Title: CCDC86 (Coiled-coil domain-containing protein 86), Homo sapiens [Q9H6F5] (entries 1 to 263 of 789)

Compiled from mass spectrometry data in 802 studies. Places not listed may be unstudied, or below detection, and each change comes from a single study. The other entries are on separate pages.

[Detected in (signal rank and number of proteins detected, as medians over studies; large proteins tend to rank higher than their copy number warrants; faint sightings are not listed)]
* OV231 cells  #620 of 7200 (1 study)
* PEO1 cells  #590 of 6300 (1 study)
* iPSC-derived retinal pigment epithelium  #690 of 7600 (1 study)
* D283 Med cells  #910 of 9600 (1 study)
* glioma stem cells  #860 of 8500 (2 studies, 790 to 930)
* NLF cells  #610 of 3600 (1 study)
* BLM cells  #900 of 7700 (1 study)
* SK-MEL-147 cells  #920 of 8000 (1 study)
* K029A cells  #840 of 6600 (1 study)
* KMS-34 cells  #740 of 4700 (1 study)
* mammary xenograft tumor (Homo sapiens with Mus musculus)  #990 of 8100 (1 study)
* Huh7 cells (Homo sapiens with SARS coronavirus)  #900 of 6500 (1 study)
* 293T cells (Homo sapiens with Severe acute respiratory syndrome coronavirus 2)  #1000 of 7600 (1 study)
* Huh7 cells  #1000 of 7200 (11 studies, middle half 870 to 1400)
* NBL-S cells  #770 of 3900 (1 study)
* MEL202 R625G-DEG cells  #1100 of 7900 (1 study)
* HEK293T cells (Homo sapiens with Human immunodeficiency virus 1)  #350 of 800 (1 study)
* DKFZ-BT40 cells  #960 of 5600 (1 study)
* CD4+ T cells  #880 of 4800 (2 studies, 720 to 1000)
* TIG-3 cells  #1100 of 6700 (1 study)
* A549 cells (Homo sapiens with Simian adenovirus Y25 with Severe acute respiratory syndrome coronavirus 2)  #1000 of 6400 (1 study)
* NCI-H1975 cells  #1200 of 7900 (1 study)
* EBC-1 cells  #1100 of 7100 (1 study)
* Huh7 cells (Homo sapiens with MERS coronavirus)  #1100 of 6900 (1 study)
* SEM cells  #1300 of 8100 (1 study)
* T-REx-293 cells  #1200 of 7100 (2 studies, 880 to 1500)
* 1BR3-hTERT cells  #1200 of 7400 (1 study)
* NCI-H1568 cells  #1200 of 7200 (1 study)
* A431 cells  #1300 of 8000 (2 studies)
* LNCaP AI cells  #1200 of 6700 (1 study)
* SK-N-BE(2) cells  #1100 of 5600 (1 study)
* HaCaT cells (Homo sapiens with Human alphaherpesvirus 1)  #1100 of 5800 (1 study)
* SNU-C5 cells (Homo sapiens with Escherichia coli)  #1400 of 9100 (1 study)
* SK-N-BE(2) cells (Homo sapiens with Human alphaherpesvirus 3)  #1100 of 5600 (1 study)
* KCNR cells  #1400 of 8700 (1 study)
* Mast97 cells  #1400 of 8700 (1 study)
* OMM2.3 cells  #890 of 3300 (1 study)
* imBMEP-A cells  #930 of 3500 (1 study)
* LS180 cells  #1700 of 11000 (1 study)
* HAP1 cells  #1400 of 7100 (11 studies, middle half 1300 to 1800)
* gastric cancer cell lines  #1400 of 7500 (1 study)
* OVCAR-8 cells  #1300 of 6000 (3 studies, 1100 to 3600)
* Flp-In 293 cells  #1500 of 7700 (1 study)
* NALM-6 cells  #1500 of 8100 (1 study)
* SNU-C5 cells  #1500 of 8000 (1 study)
* HEK293 Flp-In cells  #1600 of 8400 (1 study)
* colon cancer cells  #1300 of 6100 (1 study)
* HCT116 cells  #1300 of 5600 (30 studies, middle half 1100 to 1700)
* A375R cells  #1300 of 5600 (1 study)
* BE(2)-C cells  #1300 of 5400 (2 studies, 1000 to 1600)
* OVCAR-3 cells  #1500 of 7300 (3 studies, 1200 to 3100)
* NT2 cells  #1400 of 6100 (2 studies, 590 to 2100)
* N/TERT-1 keratinocytes  #1500 of 6900 (1 study)
* Huh7 cells (Homo sapiens with Severe acute respiratory syndrome coronavirus 2)  #1400 of 5900 (2 studies, 890 to 1900)
* MDA-MB-435 cells  #810 of 2000 (1 study)
* NCI-H929 cells  #1700 of 8500 (1 study)
* RKO cells  #1200 of 4700 (8 studies, middle half 1000 to 1400)
* T2 cells  #1200 of 4700 (1 study)
* MO3.13 cells  #750 of 1700 (1 study)
* KM12L4a cells  #1400 of 5600 (1 study)
* tumor  #1400 of 6200 (1 study)
* OCI-Ly1 cells  #1600 of 7900 (1 study)
* HT-29 cells  #1600 of 7100 (6 studies, 1100 to 3800)
* HEK293T cells (Homo sapiens with Human immunodeficiency virus 2)  #530 of 820 (1 study)
* SQ20B cells  #1100 of 3200 (1 study)
* AC16 cells (Homo sapiens with Severe acute respiratory syndrome coronavirus 2)  #1200 of 4400 (1 study)
* HL-60 cells  #1400 of 5400 (5 studies, 860 to 2700)
* HEK293 cells  #1500 of 6600 (38 studies, middle half 1300 to 2000)
* 1321N1 cells  #2000 of 11000 (1 study)
* prostate cancer cells  #1600 of 7100 (3 studies, 260 to 2200)
* OV81.2 cells  #1600 of 7200 (1 study)
* KM12 cells  #1400 of 5500 (2 studies, 1000 to 1800)
* stem cell-derived islets  #1300 of 4700 (1 study)
* ovarian clear cell carcinoma cells  #1500 of 6100 (1 study)
* DAOY cells  #1600 of 7000 (1 study)
* MCF7 and T47D cells  #1700 of 7400 (1 study)
* exocrine pancreas  #1600 of 6700 (1 study)
* H460 cells  #1400 of 4800 (2 studies, 1200 to 1500)
* HSC-6 cells  #1100 of 3200 (1 study)
* SNU-423 cells  #1600 of 6600 (1 study)
* SF188 cells  #1100 of 2800 (1 study)
* embryoid bodies  #1700 of 7200 (1 study)
* HUVEC-CS cells  #1600 of 5900 (1 study)
* MAST109 cells  #1900 of 8700 (1 study)
* MD55A3 cells  #1800 of 7700 (1 study)
* 293T cells  #1500 of 5400 (2 studies, 1000 to 1900)
* cultured cancer cells  #1900 of 8300 (1 study)
* osteosarcoma cells  #1700 of 7100 (1 study)
* U2OS cells  #1700 of 6700 (12 studies, middle half 1400 to 2700)
* DKFZ-BT66 cells  #1600 of 5700 (1 study)
* JJN-3 cells  #1900 of 8400 (1 study)
* SW620 cells  #1700 of 6500 (5 studies, 1400 to 2800)
* breast  #1600 of 5900 (1 study)
* pancreatic islets  #1400 of 4700 (3 studies, 1300 to 2800)
* HaCaT cells  #1500 of 4900 (6 studies, 810 to 2900)
* RD cells (Homo sapiens with Enterovirus A71)  #1100 of 2600 (1 study)
* EA.hy926 cells  #1900 of 7900 (2 studies, 1300 to 2400)
* prostate tumor orthograft (Homo sapiens with Mus musculus)  #1200 of 3000 (1 study)
* KBM-7 cells  #1900 of 7500 (1 study)
* giant cell tumor of bone cells  #1800 of 7000 (1 study)
* MM.1S cells  #1600 of 5600 (8 studies, middle half 800 to 2400)
* GAMG cells  #1900 of 7400 (1 study)
* A375 cells  #1700 of 5900 (12 studies, middle half 1300 to 2300)
* OCI cells  #1200 of 2900 (1 study)
* TT cells  #2000 of 8100 (1 study)
* Kasumi-1 cells  #1600 of 5200 (2 studies, 890 to 2300)
* RD cells  #1900 of 7700 (2 studies, 1200 to 2600)
* A673 cells  #1700 of 5900 (2 studies, 1100 to 2300)
* RC-K8 cells  #1900 of 7800 (1 study)
* hematopoietic stem cells  #1300 of 3500 (1 study)
* WM-266-4 cells  #1100 of 2500 (1 study)
* BeWo b30 cells  #1300 of 3400 (1 study)
* KYSE-270 cells  #2000 of 8300 (1 study)
* SW480 cells  #1800 of 6700 (8 studies, middle half 1300 to 2100)
* embryonic stem cells  #1900 of 7100 (6 studies, 970 to 2800)
* Calu-3 cells (Homo sapiens with Severe acute respiratory syndrome coronavirus 2)  #1900 of 7400 (3 studies, 1800 to 2900)
* SK-OV-3 cells  #1200 of 2800 (4 studies, 490 to 3300)
* A549 cells (Homo sapiens with Influenza A virus)  #1900 of 7100 (4 studies, 1200 to 3400)
* BT40 cells  #1500 of 4600 (1 study)
* SW480 and SW620 cells  #1400 of 3700 (1 study)
* WPMY-1 cells  #1300 of 3100 (1 study)
* SK-BR-3 cells  #1700 of 5600 (3 studies, 1600 to 2900)
* SK-MEL-28 cells  #1900 of 7000 (2 studies, 1500 to 2300)
* MIA PaCa-2 cells  #1700 of 5600 (10 studies, middle half 1400 to 2200)
* HD-MB03 cells  #1500 of 4300 (2 studies)
* OCI-AML2 cells  #1700 of 5200 (2 studies, 1100 to 2200)
* Caco-2 cells  #1800 of 5900 (2 studies, 1600 to 1900)
* PLB-985 cells  #1800 of 5900 (1 study)
* QBI-293 cells  #2000 of 7000 (1 study)
* mesenchymal stem cells  #2000 of 6900 (2 studies, 910 to 3000)
* bone marrow mesenchymal stem cells  #2000 of 7100 (1 study)
* SU.86.86 cells  #2100 of 7900 (1 study)
* HEK293T cells  #1800 of 5600 (34 studies, middle half 1000 to 2300)
* A549 cells  #1900 of 6400 (23 studies, middle half 1600 to 3000)
* iPSC-derived cardioids  #1600 of 4600 (1 study)
* HepG2 cells  #1900 of 6000 (20 studies, middle half 1400 to 2300)
* U-87 MG cells  #2100 of 7400 (3 studies, 1800 to 2500)
* PSN1 cells  #2300 of 8900 (1 study)
* A549 cells (Homo sapiens with Human adenovirus C serotype 5)  #1800 of 5600 (1 study)
* induced pluripotent stem cells  #2100 of 7700 (15 studies, middle half 1700 to 2900)
* EGI-1 cells  #1800 of 5800 (1 study)
* Hep3B2.1-7 cells  #2000 of 6600 (1 study)
* fibroblasts (Homo sapiens with Human betaherpesvirus 5)  #2000 of 6900 (1 study)
* NB4 cells  #1900 of 6000 (1 study)
* hTERT RPE-1 cells  #2200 of 7800 (2 studies, 1100 to 3200)
* renal proximal tubular epithelial cells  #2100 of 7500 (1 study)
* SK-N-BE(2)-C cells  #1700 of 4700 (1 study)
* H1975 cells  #1400 of 3000 (1 study)
* NCM460 cells  #910 of 1300 (1 study)
* K562 cells  #2000 of 6200 (20 studies, middle half 1400 to 2200)
* A549-hACE2 cells (Homo sapiens with Severe acute respiratory syndrome coronavirus 2)  #2000 of 6700 (1 study)
* Huh7 cells (Homo sapiens with Zika virus)  #1100 of 1800 (1 study)
* renal proximal tubular epithelial cells (Homo sapiens with BK polyomavirus)  #2200 of 7500 (1 study)
* fibroblasts  #2100 of 7300 (3 studies, 2000 to 3500)
* OKF6/TERT1 cells  #1600 of 4100 (1 study)
* Hs 578T cells  #1900 of 5600 (2 studies, 1600 to 2200)
* pancreatic cancer cells  #2000 of 6300 (3 studies, 1800 to 2500)
* LUHMES cells  #1700 of 4700 (2 studies, 1400 to 2100)
* proximal tubular epithelial cells  #2000 of 6400 (1 study)
* CD34+ hematopoietic stem/progenitor cells  #2100 of 7000 (1 study)
* H1688 cells  #1200 of 2200 (1 study)
* Flp-In T-REx 293 cells  #2300 of 8300 (1 study)
* JSQ-3 cells  #1500 of 3300 (1 study)
* HMC3 cells  #2300 of 8100 (2 studies, 1700 to 3000)
* Calu-3 cells  #2200 of 7400 (2 studies, 1600 to 2900)
* SK-MEL-239 cells  #1800 of 4700 (1 study)
* urothelial cells  #2300 of 7500 (1 study)
* urothelial cells (Homo sapiens with BK polyomavirus)  #2300 of 7500 (1 study)
* neuroblastoma cells  #1600 of 3800 (1 study)
* CuFi-5 cells  #1600 of 3700 (1 study)
* AMO-1 cells  #1700 of 3900 (2 studies, 510 to 2800)
* kidney tubular epithelial cells  #2600 of 9200 (1 study)
* NCI-H292 cells  #2100 of 6000 (1 study)
* T-ALL cells  #1800 of 4800 (2 studies, 1300 to 2400)
* Panc-1 cells  #2200 of 6600 (5 studies, 1500 to 2600)
* MEG-01 cells  #2300 of 7300 (2 studies, 2200 to 2400)
* testis  #2000 of 5700 (1 study)
* LPS141 cells  #2200 of 6600 (1 study)
* A549-hACE2 cells  #2200 of 6700 (1 study)
* granulosa cells  #2000 of 5700 (1 study)
* AsPC-1 cells  #2200 of 6700 (1 study)
* A549 cells (Homo sapiens with Severe acute respiratory syndrome coronavirus 2)  #1700 of 4100 (4 studies, 1400 to 3300)
* neural progenitor cells  #2300 of 7300 (3 studies, 1500 to 3000)
* KG-1a cells  #2100 of 6000 (1 study)
* PC-3 cells  #2300 of 7000 (6 studies, 1300 to 4200)
* LM3 cells  #2000 of 5300 (1 study)
* WM239A cells  #2300 of 7200 (1 study)
* colon organoids  #2400 of 7500 (1 study)
* HCCLM3 cells  #2100 of 5800 (1 study)
* SK-MEL-2 cells  #2200 of 6600 (1 study)
* MOLT-4 cells  #2000 of 5600 (2 studies, 1800 to 2300)
* diffuse intrinsic pontine glioma cells  #1400 of 2600 (1 study)
* cancer cell lines  #2300 of 6900 (2 studies, 1000 to 3600)
* 22Rv1 cells  #2000 of 5100 (6 studies, 1100 to 2800)
* JeKo-1 cells  #2000 of 5500 (1 study)
* Jurkat cells  #1800 of 4400 (17 studies, middle half 1300 to 2200)
* SCC-25 cells  #1600 of 3300 (1 study)
* dermal microvascular endothelial cells  #2300 of 6700 (2 studies, 1800 to 2700)
* bone marrow plasma cells  #2100 of 5900 (1 study)
* lung  #2600 of 8800 (3 studies, 1100 to 5400)
* Burkitt lymphoma tumor  #1900 of 4900 (1 study)
* A431/CCKBR cells  #1700 of 3500 (1 study)
* intrahepatic cholangiocarcinoma cell lines  #1400 of 2700 (1 study)
* A549-ACE2 cells  #2100 of 5700 (3 studies, 1600 to 3700)
* SeAx cells  #1600 of 3500 (1 study)
* pancreatic neuroendocrine neoplasm  #2300 of 7000 (1 study)
* colorectal cancer organoids  #2200 of 6200 (1 study)
* H1299 cells  #2200 of 5900 (2 studies, 1900 to 2400)
* KG-1 cells  #2200 of 6000 (1 study)
* hESC-derived organoids  #2400 of 7200 (1 study)
* OE33 cells  #1900 of 4600 (2 studies, 1600 to 2300)
* Caco-2 cells (Homo sapiens with Severe acute respiratory syndrome coronavirus 2)  #2000 of 5100 (4 studies, 1500 to 3000)
* MDA-MB-468 cells  #2100 of 5600 (5 studies, 1700 to 2500)
* SUM159PT cells  #2100 of 5600 (5 studies, 1000 to 3100)
* blastocyst  #2200 of 5800 (1 study)
* pericytes (Homo sapiens with Severe acute respiratory syndrome coronavirus 2)  #2300 of 6500 (1 study)
* MCF7 cells  #2300 of 6400 (19 studies, middle half 1400 to 2800)
* SiHa cells (Homo sapiens with Human papillomavirus type 16)  #1800 of 3900 (1 study)
* Huh-7 Lunet cells  #1500 of 2700 (1 study)
* H9 embryonic stem cells  #1900 of 4600 (1 study)
* kidney organoids  #1900 of 4200 (1 study)
* synovial fibroblasts  #1300 of 2200 (1 study)
* valve interstitial cells  #2500 of 7600 (1 study)
* RPMI-8226 cells  #2300 of 6200 (2 studies, 1200 to 3300)
* MDA-MB-231 cells  #2000 of 4900 (27 studies, middle half 1300 to 2400)
* liver sinusoidal endothelial cells  #2400 of 6800 (1 study)
* HCT-15 cells  #2200 of 5900 (2 studies, 2200 to 2300)
* melanoma tumor  #1500 of 2700 (1 study)
* soleus muscle  #2200 of 5800 (1 study)
* CCRF-CEM cells  #1800 of 3600 (1 study)
* low-grade serous ovarian carcinoma cell lines  #2200 of 5500 (1 study)
* LP-1 cells  #2700 of 8100 (1 study)
* A-498 cells  #2600 of 7400 (1 study)
* HFFF-TERT fibroblasts (Homo sapiens with Human betaherpesvirus 5)  #2500 of 7000 (2 studies, 2000 to 3000)
* HLE-B3 cells  #2000 of 4600 (1 study)
* breast cell lines  #1500 of 2300 (1 study)
* SUIT-2 cells  #1500 of 2500 (1 study)
* T47D cells  #2300 of 5900 (3 studies, 1100 to 2300)
* HEL cells  #2200 of 5500 (1 study)
* SW1990 cells  #2500 of 7000 (1 study)
* SIG-M5 cells  #2300 of 5800 (1 study)
* trophectoderm-like cells  #2800 of 8600 (1 study)
* SW48 cells  #1800 of 3400 (1 study)
* pericytes (Homo sapiens with Human immunodeficiency virus 1 with Severe acute respiratory syndrome coronavirus 2)  #2500 of 6500 (1 study)
* A549-ACE2 cells (Homo sapiens with Severe acute respiratory syndrome coronavirus 2)  #2200 of 5200 (3 studies, 1500 to 2700)
* AC16 cells  #2500 of 6500 (2 studies, 2400 to 2500)
* AGS cells  #2200 of 5300 (3 studies, 2000 to 3600)
* BT-549 cells  #2600 of 7200 (2 studies, 1600 to 3600)
* RH36 cells  #2000 of 4300 (1 study)
* OMM2.5 cells  #1800 of 3400 (1 study)
* HT-1080 cells  #2200 of 5000 (5 studies, 1800 to 2400)
* UM-UC-3 cells  #2200 of 5200 (1 study)
* SD-1 cells  #2300 of 5700 (1 study)
* 451Lu cells  #1900 of 4000 (1 study)
* MelJuSo cells  #2200 of 5000 (2 studies)
* ERα-CALUX cells  #2100 of 4700 (1 study)
* SKM-1 cells  #2400 of 6000 (1 study)
* MCF10A cells  #2600 of 6800 (6 studies, 1800 to 4400)
* HPB-ALL cells  #1800 of 3200 (1 study)
* RPTEC/TERT1 cells  #2000 of 4000 (1 study)
* MRC-5 cells (Homo sapiens with Simian adenovirus Y25 with Severe acute respiratory syndrome coronavirus 2)  #2400 of 5900 (1 study)
* BT-20 cells  #2800 of 8100 (1 study)
* Panc 10.05 cells  #2300 of 5500 (1 study)